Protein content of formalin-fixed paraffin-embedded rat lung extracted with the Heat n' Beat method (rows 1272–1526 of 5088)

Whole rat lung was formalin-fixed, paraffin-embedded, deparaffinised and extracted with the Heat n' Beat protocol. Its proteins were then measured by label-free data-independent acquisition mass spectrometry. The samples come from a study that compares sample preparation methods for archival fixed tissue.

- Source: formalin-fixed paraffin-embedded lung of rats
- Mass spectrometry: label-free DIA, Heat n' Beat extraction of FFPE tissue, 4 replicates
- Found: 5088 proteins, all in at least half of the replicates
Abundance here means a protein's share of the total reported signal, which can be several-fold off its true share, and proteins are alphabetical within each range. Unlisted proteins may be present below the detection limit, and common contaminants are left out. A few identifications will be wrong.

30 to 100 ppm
Gene name	Accession
Aars1	P50475
Abhd14b	Q6DGG1
Abi1	Q9QZM5
Acadm	P08503
Acot1	O88267
Acot7	A0A8I6ACH7
Acsf2	Q499N5
Adam10	Q10743
Adss	D4AEP0
Aebp1	A2RUV9
Ahsa1	B0BN63
Aimp1	A0A8I6A263
Ak1	P39069
Ak4	Q9WUS0
Akr7a2	Q8CG45
Aldh4a1	P0C2X9
Anp32e	Q5XIE0
Apex1	P43138
Arfgap2	Q3MID3
Arhgef12	D3ZYR0
Arl6ip5	Q9ES40
Arpc5l	A1L108
Arpin	D4A1B2
Asah1	Q6P7S1
Ass1	P09034
Atp5if1	Q03344
Bin1	A0A8I6A3N4
Bst2	Q811A2
Btf3l4	D4A3I4
Bub3	A0A8I5ZYB5
C1qbp	O35796
Cacybp	Q6AYK6
Caprin1	Q5M9G3
Cd48	P10252
Ces2g	A0A0G2K0C1
Cfl2	M0RC65
Chchd3	A0A8I6AD55
Cmpk2	D3ZC63
Colgalt1	B1H282
Cope	A0A8I6A9R8
Copg1	Q4AEF8
Cops4	Q68FS2
Cops8	Q6P4Z9
Coro7	O35828
Cpne1	D4A1R8
Cpped1	Q66H71
Cryab	P23928
Cse1l	D3ZPR0
Csk	P32577
Ctbp1	Q9Z2F5
Ctps1	F7F0L0
Ctsa	A0A8I6ARV9
Cuta	Q6MGD0
Cybrd1	Q5RKJ2
Dctn1	A0A8I5ZPT7
Ddx19a	A0A8J8Y6U2
Dek	Q6AXS3
Diaph1	F1M775
Dnajb11	Q6TUG0
Dtna	A0A8I5ZQM2
Dync1li2	Q62698
Eci2	Q5XIC0
Eef1a2	P62632
Efl1	D3ZXJ5
Eftud2	A0A8I6AI35
Ehd3	Q8R491
Eif2s2	A0A8I6A6W5
Eif3e	Q641X8
Eif3f	D4AC36
Eif3i	B0BNA7
Eif3k	A0A8I5ZX76
Eif4g1	D3ZU13
ENSRNOG00000066814	A0A8I5Y9R1
ENSRNOG00000068649	D3ZHM9
Entpd1	A0A8I6AVT5
F13a1	G3V811
Fam120a	D4AB03
Fam98b-ps1	A0A8I5ZPB4
Farsa	Q505J8
Fis1	P84817
Fkbp4	Q9QVC8
Fkbp5	A0A8I5ZX46
Galm	Q66HG4
Gbe1	A0A0G2JTB2
Gbp2	Q63663
Gclm	P48508
Get3	G3V9T7
Gfus	G3V762
Glb1	A0A8I6G4Z3
Glipr2	A0A8I5ZJ62
Gmppb	D4A746
Gmps	Q4V7C6
Gnai1	P10824
Gng12	A0A8I6GAY3
Gp5	G3V9H9
Gspt1	Q6AYD5
Gstm4	Q5BK56
Hdgfl3	Q923W4
Hint2	D4AB01
Homer3	Q9Z2X5
Hrasl1	A0A8I6AHV4
Hsph1	Q66HA8
Idh3B	Q68FX0
Igfals	P35859
Ilf3	Q9JIL3
Ist1	A0A8I6AJP9
Kank3	A0A8I6AQY0
Kpna4	F7FQB8
Lcn12	A0A8I5YC83
Ldhal6b	Q7TNA8
Letm1	Q5XIN6
Lgmn	Q9R0J8
Loxl1	Q5FWS5
Lsm3	D4A7U6
Lzic	Q5PQN7
Magoh	Q27W02
Map2k1	Q01986
Map7d1	A0A8I5ZM56
Mapt	A0A8I5ZN17
Mat2a	A0A8I6ALA1
Mcpt2	P00770
Mdp1	D4A4U3
Me2	A0A0G2K502
Mesd	Q5U2R7
Mme	P07861
Mrc2	Q4TU93
Mta2	F7F888
Mtch2	A0A0G2K7P7
Mydgf	A0A8I5ZTQ0
Myo6	A0A8I5Y7N7
Myzap	Q5EB94
Napa	P54921
Nars1	A0A0G2JUE7
Naxe	B0BNM1
Ndufs3	A0A8I6ADT5
Ndufv1	Q5XIH3
Ngp	D3ZY96
Nqo1	P05982
Nsf	Q9QUL6
Nudt21	A0A8I5ZX95
Olfml1	Q66H86
Orm1	P02764
Otub1	B2RYG6
Oxct1	B2GV06
P4ha1	P54001
Pacsin2	A0A8I6A2Y6
Pak2	Q64303
Palm	A0A8I6AUR8
Pcdh1	A0A0G2K6T9
Pcna	P04961
Pcyt1a	P19836
Pdcd4	Q9JID1
Pdcd5	M0RAY1
Pdcd6	G3V7W1
Pdlim3	D3ZFR7
Pdlim5	Q62920
Pef1	Q641Z8
Pfdn5	F7FF81
Pgm1	Q499Q4
Pgm3	B2RYN0
Plcb3	A0A8I5ZLC4
Plin3	A0A8I6A147
Plxdc2	F7EUH5
Pml	A0A8I6GKM3
Pmm2	F7F1X7
Podxl	Q9WTQ2
Ppp1r12a	A0A0G2JWJ0
Ppp1r7	A0A8I6AM99
Ppp2r5e	A0A8I5ZMG6
Prpf8	G3V6H2
Prune2	A0A8I6A8C3
Psap	P10960
Psmb5	G3V7Q6
Psmd4	O88321
Psmd5	G3V8G2
Ptk2	O35346
Ptpa	A0A8I5ZPZ9
Ptpn1	P20417
Ptpn6	A0A0G2K064
Puf60	A0A8I5ZME8
Rab21	Q6AXT5
Rab5b	A0A8I6AII6
Rab8a	P35280
Rad23a	F7FJT3
Ralb	P36860
Rbbp7	Q71UF4
Rbm8a	Q27W01
Rbpms	A0A8I6G705
Rcn3	I6L9G5
Rela	A0A8I5ZMV7
Rgcc	Q9Z2P4
Rnpep	O09175
Rock2	A0A0G2K5N6
Rpl29	P25886
Rpl36a	P83883
Rpl37a	P61515
RT1-Da	A0A8I6AUC1
Safb	A0A0G2JZI0
Samm50	Q6AXV4
Sap18	G3V7F6
Sarg	Q499V8
Sat2	A0A0G2K1J8
Sbds	Q5RK30
Sec22b	Q4KM74
Sec23a	A0A0G2JZM2
Sec23b	A0A8I5ZKS5
Sec24c	A0A0G2JZF0
Septin8	A0A0G2K7G7
Serbp1	Q6AXS5
Serpinf1	A0A8J8XL70
Sf3b1	G3V7T6
Sipa1	E9PSX8
Slc3a2	A0A0H2UHQ0
Smc3	F1LQB2
Snrpa	Q5U214
Snrpa1	D3ZZR5
Snrpg	B5DEP7
Snu13	P55770
Snx3	Q5U211
Snx6	A0A8I5ZS69
Spcs3	D3ZF12
Spr	P18297
Srm	M0RCX8
Srrm2	A0A0G2K2M9
Srrt	A0A8I6AM26
Ssb	A0A8I6ACS2
Sucla2	F1LM47
Sun2	A0A8I6A6J5
Tapbp	A0A8I5ZLY7
Tbcb	Q1RP74
Ten1	A0A0G2K213
Tes	Q2LAP6
Tfg	A0A0G2K9K4
Tgfbi	D4A8G5
Tmed4	G3V6N2
Tmod2	P70566
Tmpo	A0A8I6AFR4
Tnxb	A0A8I6AJ44
Tomm22	Q75Q41
Top1	Q9WUL0
Tpd52l2	Q6PCT3
Tpp1	Q9EQV6
Tsn	A0A8I6AEH3
Ttc38	D4ACL2
Txndc12	Q498E0
Txndc5	A0A8I6APN3
Uqcrb	B2RYS2
Usp14	A0A0G2JVV5
Vamp8	Q9WUF4
Vps25	P0C0A1
Vps26b	B1WBS4
Vps4b	A0A8I6GH80
Xpnpep1	A0A0G2JV31
Xpo1	A0A8I6AT26
Ybx3	Q62764